## Proteome of Coxiella-like endosymbionts in Malpighian tubules of unfed female Rhipicephalus sanguineus ticks (rows 1–230 of 460)

Coxiella-like endosymbionts are maternally transmitted bacteria that live inside specialised cells of the brown dog tick and are thought to supply B vitamins and cofactors missing from a blood diet. The distal, symbiont-bearing parts of the Malpighian tubules, the tick's excretory organs, were dissected from pooled unfed adult females and digested whole. Only symbiont proteins were kept: tick peptides were discarded, and bacterial proteins were matched against the genome of a closely related Coxiella from Rhipicephalus turanicus. Abundances are spectral counts scaled by protein size and by the total symbiont signal in each run.

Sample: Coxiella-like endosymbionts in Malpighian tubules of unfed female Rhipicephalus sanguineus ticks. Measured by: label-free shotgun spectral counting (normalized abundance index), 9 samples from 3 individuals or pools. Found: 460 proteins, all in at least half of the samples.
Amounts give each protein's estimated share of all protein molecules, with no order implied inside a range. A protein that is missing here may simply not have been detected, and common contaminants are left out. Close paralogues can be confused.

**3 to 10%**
CleRT_09330 (Small heat shock protein) [CP011126.1_prot_CleRT_09330_536]

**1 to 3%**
CleRT_07300 (Uncharacterized protein) [CP011126.1_prot_CleRT_07300_430]
CleRT_12090 (DNA-binding protein BpH2) [CP011126.1_prot_CleRT_12090_691]
dnaK (Chaperone protein DnaK) [CP011126.1_prot_CleRT_11840_680]
gap (Glyceraldehyde 3-phosphate dehydrogenase) [CP011126.1_prot_CleRT_01490_75]
groS (10 kDa chaperonin) [CP011126.1_prot_CleRT_02020_103]
hupB (DNA-binding protein HU) [CP011126.1_prot_CleRT_03560_192]
rpsG (30S ribosomal protein S7) [CP011126.1_prot_CleRT_13630_792]
tuf1 (Elongation factor Tu) [CP011126.1_prot_CleRT_13610_790]

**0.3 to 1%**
accA (Acetyl-coenzyme A carboxylase carboxyl transferase subunit alpha) [CP011126.1_prot_CleRT_03200_170]
accB (Biotin carboxyl carrier protein of acetyl-CoA carboxylase) [CP011126.1_prot_CleRT_01980_101]
acpP (Acyl carrier protein) [CP011126.1_prot_CleRT_07190_422]
atpD (ATP synthase F1, beta subunit) [CP011126.1_prot_CleRT_00390_27]
atpE (ATP synthase F0, C subunit) [CP011126.1_prot_CleRT_00340_22]
bioB (Biotin synthase) [CP011126.1_prot_CleRT_09950_566]
bioD (ATP-dependent dethiobiotin synthetase BioD) [CP011126.1_prot_CleRT_09910_562]
bioF (8-amino-7-oxononanoate synthase) [CP011126.1_prot_CleRT_09940_565]
cbpA (Curved DNA-binding protein) [CP011126.1_prot_CleRT_09070_526]
CleRT_02110 (Thioredoxin peroxidase) [CP011126.1_prot_CleRT_02110_112]
CleRT_04440 (Glu/Leu/Phe/Val dehydrogenase) [CP011126.1_prot_CleRT_04440_258]
CleRT_05190 (Endopeptidase) [CP011126.1_prot_CleRT_05190_304]
CleRT_05600 (UPF0434 protein) [CP011126.1_prot_CleRT_05600_327]
CleRT_07890 (Glutaredoxin) [CP011126.1_prot_CleRT_07890_466]
CleRT_08550 (putative exported protein) [CP011126.1_prot_CleRT_08550_505]
CleRT_09430 (Glycine-rich RNA-binding protein) [CP011126.1_prot_CleRT_09430_539]
CleRT_10750 (Putative Nucleotide sugar epimerase/dehydratase) [CP011126.1_prot_CleRT_10750_618]
CleRT_11630 (D-alanyl-D-alanine serine-type carboxypeptidase) [CP011126.1_prot_CleRT_11630_668]
CleRT_12050 (Antioxidant, AhpC/TSA family) [CP011126.1_prot_CleRT_12050_689]
CleRT_12950 (Outer membrane protein) [CP011126.1_prot_CleRT_12950_735]
CleRT_14670 (Peptidoglycan-associated lipoprotein) [CP011126.1_prot_CleRT_14670_847]
CleRT_15810 (Uroporphyrin-III C-methyltransferase) [CP011126.1_prot_CleRT_15810_900]
clpB (ATP-dependent chaperone ClpB) [CP011126.1_prot_CleRT_14630_845]
comL (Outer membrane protein assembly factor BamD) [CP011126.1_prot_CleRT_05220_306]
dapD (2,3,4,5-tetrahydropyridine-2,6-dicarboxylate N-succinyltransferase) [CP011126.1_prot_CleRT_04560_269]
engB (putative GTP-binding protein EngB) [CP011126.1_prot_CleRT_01630_79]
eno (Enolase) [CP011126.1_prot_CleRT_02230_123]
ftsH (ATP-dependent zinc metalloprotease FtsH) [CP011126.1_prot_CleRT_11300_648]
fusA (Elongation factor G) [CP011126.1_prot_CleRT_13620_791]
grpE (Protein GrpE) [CP011126.1_prot_CleRT_11850_681]
hldD (ADP-L-glycero-D-manno-heptose-6-epimerase) [CP011126.1_prot_CleRT_02390_133]
hslU (ATP-dependent protease ATPase subunit HslU) [CP011126.1_prot_CleRT_15410_885]
ihfA (Integration host factor subunit alpha) [CP011126.1_prot_CleRT_05460_322]
lemA [CP011126.1_prot_CleRT_07630_449]
lepB1 (Signal peptidase I) [CP011126.1_prot_CleRT_08950_521]
lpdA (Dihydrolipoyl dehydrogenase) [CP011126.1_prot_CleRT_12140_693]
mreB (Rod shape-determining protein) [CP011126.1_prot_CleRT_03510_187]
nusA (N utilization substance protein A) [CP011126.1_prot_CleRT_03750_209]
nusG (Transcription antitermination protein nusG) [CP011126.1_prot_CleRT_13710_800]
ompH (Outer membrane protein) [CP011126.1_prot_CleRT_04220_243]
panB (3-methyl-2-oxobutanoate hydroxymethyltransferase) [CP011126.1_prot_CleRT_12360_709]
panC (Pantothenate synthetase) [CP011126.1_prot_CleRT_12370_710]
pckA (Phosphoenolpyruvate carboxykinase) [CP011126.1_prot_CleRT_15910_909]
pdhC (Dihydrolipoyllysine-residue acetyltransferase E2 component of pyruvate dehydrogenase complex) [CP011126.1_prot_CleRT_04410_255]
pdxJ (Pyridoxine 5'-phosphate synthase) [CP011126.1_prot_CleRT_03290_177]
pnp (Polyribonucleotide nucleotidyltransferase) [CP011126.1_prot_CleRT_10570_605]
rho (Transcription termination factor Rho) [CP011126.1_prot_CleRT_15850_904]
ribAB (3,4-dihydroxy-2-butanone 4-phosphate synthase domain/GTP cyclohydrolase II domain protein) [CP011126.1_prot_CleRT_04480_261]
rplA (50S ribosomal protein L1) [CP011126.1_prot_CleRT_13690_798]
rplC (50S ribosomal protein L3) [CP011126.1_prot_CleRT_13590_788]
rplE (50S ribosomal protein L5) [CP011126.1_prot_CleRT_13470_776]
rplI (50S ribosomal protein L9) [CP011126.1_prot_CleRT_10460_596]
rplJ (50S ribosomal protein L10) [CP011126.1_prot_CleRT_13680_797]
rplN (50S ribosomal protein L14) [CP011126.1_prot_CleRT_13490_778]
rplP (50S ribosomal protein L16) [CP011126.1_prot_CleRT_13520_781]
rplS (50S ribosomal protein L19) [CP011126.1_prot_CleRT_12280_702]
rplU (50S ribosomal protein L21) [CP011126.1_prot_CleRT_12530_718]
rplV (50S ribosomal protein L22) [CP011126.1_prot_CleRT_13540_783]
rplW (50S ribosomal protein L23) [CP011126.1_prot_CleRT_13570_786]
rplX (50S ribosomal protein L24) [CP011126.1_prot_CleRT_13480_777]
rplY (50S ribosomal protein L25) [CP011126.1_prot_CleRT_01170_57]
rpmF (50S ribosomal protein L32) [CP011126.1_prot_CleRT_07140_417]
rpoA (DNA-directed RNA polymerase subunit alpha) [CP011126.1_prot_CleRT_13340_763]
rpoB (DNA-directed RNA polymerase subunit beta) [CP011126.1_prot_CleRT_13660_795]
rpoC (DNA-directed RNA polymerase subunit beta') [CP011126.1_prot_CleRT_13650_794]
rpoZ (DNA-directed RNA polymerase subunit omega) [CP011126.1_prot_CleRT_12990_739]
rpsA (30S ribosomal protein S1) [CP011126.1_prot_CleRT_07480_439]
rpsC (30S ribosomal protein S3) [CP011126.1_prot_CleRT_13530_782]
rpsD (30S ribosomal protein S4) [CP011126.1_prot_CleRT_13350_764]
rpsE (30S ribosomal protein S5) [CP011126.1_prot_CleRT_13420_771]
rpsF (30S ribosomal protein S6) [CP011126.1_prot_CleRT_10490_599]
rpsH (30S ribosomal protein S8) [CP011126.1_prot_CleRT_13450_774]
rpsJ (30S ribosomal protein S10) [CP011126.1_prot_CleRT_13600_789]
rpsK (Ribosomal protein S11) [CP011126.1_prot_CleRT_13360_765]
rpsL (30S ribosomal protein S12) [CP011126.1_prot_CleRT_13640_793]
rpsM (Ribosomal protein S13) [CP011126.1_prot_CleRT_13370_766]
rpsO (30S ribosomal protein S15) [CP011126.1_prot_CleRT_10580_606]
rpsS (Ribosomal protein S19) [CP011126.1_prot_CleRT_13550_784]
rpsU (30S ribosomal protein S21) [CP011126.1_prot_CleRT_02770_140]
scpB (Segregation and condensation protein B) [CP011126.1_prot_CleRT_10150_578]
sodB (Superoxide dismutase) [CP011126.1_prot_CleRT_02100_111]
sppA (Signal peptide peptidase SppA, 36K type) [CP011126.1_prot_CleRT_15200_874]
ssb (Single-stranded DNA-binding protein) [CP011126.1_prot_CleRT_13280_759]
sspA (Stringent starvation protein A) [CP011126.1_prot_CleRT_01760_89]
sucB (Dihydrolipoyllysine-residue succinyltransferase) [CP011126.1_prot_CleRT_04010_226]
sucC (Succinyl-CoA ligase) [CP011126.1_prot_CleRT_04020_227]
tolB (Protein TolB) [CP011126.1_prot_CleRT_14680_848]
trx (Thioredoxin) [CP011126.1_prot_CleRT_15860_905]
tsf (Elongation factor Ts) [CP011126.1_prot_CleRT_04080_232]
yaeT (Outer membrane protein assembly factor BamA) [CP011126.1_prot_CleRT_04210_242]
yajC (Protein translocase subunit) [CP011126.1_prot_CleRT_09210_534]

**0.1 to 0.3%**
accC (Biotin carboxylase) [CP011126.1_prot_CleRT_01970_100]
accD (Acetyl-coenzyme A carboxylase carboxyl transferase subunit beta) [CP011126.1_prot_CleRT_10300_586]
alaS (Alanine--tRNA ligase) [CP011126.1_prot_CleRT_10060_572]
ald (Alanine dehydrogenase) [CP011126.1_prot_CleRT_09020_525]
arcB (Ornithine cyclodeaminase) [CP011126.1_prot_CleRT_01960_99]
atpA (ATP synthase F1, alpha subunit) [CP011126.1_prot_CleRT_00370_25]
atpC (ATP synthase F1, epsilon subunit) [CP011126.1_prot_CleRT_00400_28]
atpF (ATP synthase F0, B subunit) [CP011126.1_prot_CleRT_00350_23]
atpG (ATP synthase F1, gamma subunit) [CP011126.1_prot_CleRT_00380_26]
bioA (Adenosylmethionine-8-amino-7-oxononanoate aminotransferase) [CP011126.1_prot_CleRT_09960_567]
cca (CCA-adding enzyme) [CP011126.1_prot_CleRT_01230_62]
CleRT_01650 (ABC transporter ATP-binding protein) [CP011126.1_prot_CleRT_01650_81]
CleRT_01660 (Alpha/beta hydrolase) [CP011126.1_prot_CleRT_01660_82]
CleRT_01790 (Lipoprotein) [CP011126.1_prot_CleRT_01790_92]
CleRT_04290 (NAD-dependent oxidoreductase) [CP011126.1_prot_CleRT_04290_248]
CleRT_04320 (tRNA-specific adenosine deaminase) [CP011126.1_prot_CleRT_04320_250]
CleRT_04420 (Pyruvate dehydrogenase E1 component beta subunit) [CP011126.1_prot_CleRT_04420_256]
CleRT_04430 (Pyruvate dehydrogenase E1 component alpha subunit) [CP011126.1_prot_CleRT_04430_257]
CleRT_05050 (LPS ABC transporter ATP-binding protein) [CP011126.1_prot_CleRT_05050_294]
CleRT_05470 (Transcriptional regulator, MerR family) [CP011126.1_prot_CleRT_05470_323]
CleRT_07490 (putative membrane associated protein) [CP011126.1_prot_CleRT_07490_440]
CleRT_07500 (Tetratricopeptide repeat family protein) [CP011126.1_prot_CleRT_07500_441]
CleRT_08140 (NAD-specific glutamate dehydrogenase) [CP011126.1_prot_CleRT_08140_481]
CleRT_08200 (putative membrane spanning protein) [CP011126.1_prot_CleRT_08200_485]
CleRT_08470 (O-methyltransferase) [CP011126.1_prot_CleRT_08470_499]
CleRT_08520 (ABC transporter ATP-binding protein) [CP011126.1_prot_CleRT_08520_503]
CleRT_08710 (putative cytosolic protein) [CP011126.1_prot_CleRT_08710_510]
CleRT_08890 (Putative carbohydrate kinase) [CP011126.1_prot_CleRT_08890_518]
CleRT_08960 (putative exported protein) [CP011126.1_prot_CleRT_08960_522]
CleRT_09470 (Nicotinate phosphoribosyltransferase) [CP011126.1_prot_CleRT_09470_541]
CleRT_09710 (Isovaleryl-CoA dehydrogenase) [CP011126.1_prot_CleRT_09710_550]
CleRT_09730 (Methylcrotonyl-CoA carboxylase carboxyl transferase subunit) [CP011126.1_prot_CleRT_09730_551]
CleRT_10500 (putative membrane spanning protein) [CP011126.1_prot_CleRT_10500_600]
CleRT_11470 (putative membrane associated protein) [CP011126.1_prot_CleRT_11470_660]
CleRT_11620 (OmpA-like transmembrane domain protein) [CP011126.1_prot_CleRT_11620_667]
CleRT_11710 (Acyl-CoA hydrolase) [CP011126.1_prot_CleRT_11710_672]
CleRT_11780 (Thiol-disulfide isomerase and thioredoxin) [CP011126.1_prot_CleRT_11780_675]
CleRT_12150 (Dihydrolipoamide acetyltransferase component of pyruvate dehydrogenase complex) [CP011126.1_prot_CleRT_12150_694]
CleRT_12310 (Aminomethyltransferase family protein) [CP011126.1_prot_CleRT_12310_705]
CleRT_14770 (Uncharacterized protein) [CP011126.1_prot_CleRT_14770_855]
CleRT_15100 (Phospholipase/carboxylesterase family protein) [CP011126.1_prot_CleRT_15100_869]
CleRT_15140 (Peptidyl-prolyl cis-trans isomerase) [CP011126.1_prot_CleRT_15140_871]
CleRT_15520 (putative exported protein) [CP011126.1_prot_CleRT_15520_890]
CleRT_15900 (putative cytosolic protein) [CP011126.1_prot_CleRT_15900_908]
clpP (ATP-dependent Clp protease proteolytic subunit) [CP011126.1_prot_CleRT_04950_285]
coaBC (Phosphopantothenoylcysteine decarboxylase/phosphopantothenate--cysteine ligase) [CP011126.1_prot_CleRT_10360_589]
coaD (Phosphopantetheine adenylyltransferase) [CP011126.1_prot_CleRT_13120_750]
cyoD (Cytochrome O ubiquinol oxidase subunit IV) [CP011126.1_prot_CleRT_09560_544]
dapB (Dihydrodipicolinate reductase) [CP011126.1_prot_CleRT_02090_110]
dapF (Diaminopimelate epimerase) [CP011126.1_prot_CleRT_15090_868]
dksA (DnaK suppressor protein) [CP011126.1_prot_CleRT_15080_867]
dnaJ (Chaperone protein DnaJ) [CP011126.1_prot_CleRT_11830_679]
dnaN (DNA polymerase III subunit beta) [CP011126.1_prot_CleRT_00020_2]
dut (Deoxyuridine 5'-triphosphate nucleotidohydrolase) [CP011126.1_prot_CleRT_13070_746]
erpA (Iron--sulfur cluster insertion protein ErpA) [CP011126.1_prot_CleRT_00890_46]
fabF (3-oxoacyl-) [CP011126.1_prot_CleRT_07200_423]
fabZ (3-hydroxyacyl-) [CP011126.1_prot_CleRT_04240_245]
fbaA (Fructose-bisphosphate aldolase) [CP011126.1_prot_CleRT_01520_78]
ffh (Signal recognition particle protein) [CP011126.1_prot_CleRT_12240_698]
fis (DNA-binding protein Fis) [CP011126.1_prot_CleRT_12720_728]
folE (GTP cyclohydrolase 1) [CP011126.1_prot_CleRT_11000_634]
folK (2-amino-4-hydroxy-6-hydroxymethyldihydropteridine pyrophosphokinase) [CP011126.1_prot_CleRT_13130_751]
frr (Ribosome-recycling factor) [CP011126.1_prot_CleRT_04100_234]
ftsA (Cell division protein ftsA) [CP011126.1_prot_CleRT_14220_822]
ftsZ (Cell division protein FtsZ) [CP011126.1_prot_CleRT_14210_821]
fur (Ferric uptake regulation protein) [CP011126.1_prot_CleRT_11880_683]
gcvH (Glycine cleavage system H protein) [CP011126.1_prot_CleRT_02050_106]
gcvPA (putative glycine dehydrogenase) [CP011126.1_prot_CleRT_02060_107]
gcvPB (putative glycine dehydrogenase) [CP011126.1_prot_CleRT_02070_108]
gltA (Citrate synthase) [CP011126.1_prot_CleRT_03950_220]
gph (Phosphoglycolate phosphatase) [CP011126.1_prot_CleRT_12680_726]
greA (Transcription elongation factor GreA) [CP011126.1_prot_CleRT_11800_676]
gyrA (DNA gyrase subunit A) [CP011126.1_prot_CleRT_07440_435]
gyrB (DNA gyrase subunit B) [CP011126.1_prot_CleRT_00050_4]
hemY (Protoporphyrinogen IX and coproporphyrinogen III oxidase HemY) [CP011126.1_prot_CleRT_15820_901]
hldE (Bifunctional protein HldE) [CP011126.1_prot_CleRT_02380_132]
htpG (Chaperone protein HtpG) [CP011126.1_prot_CleRT_12940_734]
htpX (Endopeptidase) [CP011126.1_prot_CleRT_07640_450]
icd (Isocitrate dehydrogenase) [CP011126.1_prot_CleRT_08270_486]
ihfB (Integration host factor subunit beta) [CP011126.1_prot_CleRT_01840_95]
infA (Translation initiation factor IF-1) [CP011126.1_prot_CleRT_08290_487]
infB (Translation initiation factor IF-2) [CP011126.1_prot_CleRT_03760_210]
kbl (2-amino-3-ketobutyrate coenzyme A ligase) [CP011126.1_prot_CleRT_14410_837]
kdsA (2-dehydro-3-deoxyphosphooctonate aldolase) [CP011126.1_prot_CleRT_02220_122]
kdsB (3-deoxy-manno-octulosonate cytidylyltransferase) [CP011126.1_prot_CleRT_05610_328]
lepA (Elongation factor 4) [CP011126.1_prot_CleRT_03240_172]
leuS (Leucine--tRNA ligase) [CP011126.1_prot_CleRT_07750_459]
ligA (DNA ligase) [CP011126.1_prot_CleRT_07610_447]
lpxA [CP011126.1_prot_CleRT_04250_246]
lpxD (UDP-3-O-acylglucosamine N-acyltransferase) [CP011126.1_prot_CleRT_04230_244]
lysC (Aspartokinase) [CP011126.1_prot_CleRT_10050_571]
lysS (Lysine--tRNA ligase) [CP011126.1_prot_CleRT_12320_706]
map (Methionine aminopeptidase) [CP011126.1_prot_CleRT_04060_230]
metK (S-adenosylmethionine synthase) [CP011126.1_prot_CleRT_15550_891]
nrdA (Ribonucleoside-diphosphate reductase) [CP011126.1_prot_CleRT_02990_154]
nuoC (NADH-quinone oxidoreductase subunit C) [CP011126.1_prot_CleRT_03620_197]
nuoD (NADH-quinone oxidoreductase subunit D) [CP011126.1_prot_CleRT_03630_198]
nuoE (NADH-quinone oxidoreductase subunit E) [CP011126.1_prot_CleRT_03640_199]
nuoG (NADH-quinone oxidoreductase subunit G) [CP011126.1_prot_CleRT_03660_201]
pdhA (Pyruvate dehydrogenase E1 component) [CP011126.1_prot_CleRT_12160_695]
pgk (Phosphoglycerate kinase) [CP011126.1_prot_CleRT_01500_76]
pheT (Phenylalanine--tRNA ligase beta subunit) [CP011126.1_prot_CleRT_05450_321]
proS (Proline--tRNA ligase) [CP011126.1_prot_CleRT_14720_850]
prs (Ribose-phosphate pyrophosphokinase) [CP011126.1_prot_CleRT_01190_58]
putA (Proline dehydrogenase) [CP011126.1_prot_CleRT_04340_252]
pyk (Pyruvate kinase) [CP011126.1_prot_CleRT_01510_77]
pyrH (Uridylate kinase) [CP011126.1_prot_CleRT_04090_233]
recA (Protein RecA) [CP011126.1_prot_CleRT_10080_574]
ribE (Riboflavin synthase, alpha subunit) [CP011126.1_prot_CleRT_04470_260]
ribH (6,7-dimethyl-8-ribityllumazine synthase) [CP011126.1_prot_CleRT_04490_262]
rplB (50S ribosomal protein L2) [CP011126.1_prot_CleRT_13560_785]
rplD (50S ribosomal protein L4) [CP011126.1_prot_CleRT_13580_787]
rplF (50S ribosomal protein L6) [CP011126.1_prot_CleRT_13440_773]
rplK (50S ribosomal protein L11) [CP011126.1_prot_CleRT_13700_799]
rplQ (50S ribosomal protein L17) [CP011126.1_prot_CleRT_13330_762]
rpmA (50S ribosomal protein L27) [CP011126.1_prot_CleRT_12520_717]
rpsP (30S ribosomal protein S16) [CP011126.1_prot_CleRT_12250_699]
rpsQ (30S ribosomal protein S17) [CP011126.1_prot_CleRT_13500_779]
rpsR (30S ribosomal protein S18) [CP011126.1_prot_CleRT_10480_598]
sdhA (Succinate dehydrogenase flavoprotein subunit) [CP011126.1_prot_CleRT_03980_223]
sspB (Stringent starvation protein B) [CP011126.1_prot_CleRT_01770_90]
sucA (2-oxoglutarate dehydrogenase E1 component) [CP011126.1_prot_CleRT_04000_225]
sucD (Succinyl-CoA ligase) [CP011126.1_prot_CleRT_04030_228]
sufC (FeS assembly ATPase SufC) [CP011126.1_prot_CleRT_11360_654]
trmD (tRNA (guanine-N(1)-)-methyltransferase) [CP011126.1_prot_CleRT_12270_701]
trpS (Tryptophanyl-tRNA synthetase) [CP011126.1_prot_CleRT_15640_893]
ubiG (3-demethylubiquinone-9 3-methyltransferase) [CP011126.1_prot_CleRT_12670_725]
ung (Uracil-DNA glycosylase) [CP011126.1_prot_CleRT_09840_556]
vacB (Ribonuclease R) [CP011126.1_prot_CleRT_08900_519]
ygbF (Tol-pal system protein YbgF) [CP011126.1_prot_CleRT_14660_846]

A small heat shock protein, the histone-like protein BpH2, the co-chaperonin GroES, elongation factor Tu and DnaK lead the list. This chaperone-heavy profile is typical of endosymbionts with reduced genomes. The chaperonin GroEL was removed before analysis because it was so dominant, so it does not appear here; biotin synthesis enzymes (BioB, BioF) are among the more abundant proteins. Values are shares of the total symbiont signal, not amounts, and the nine replicates are three technical runs of each of three pools of 20 ticks.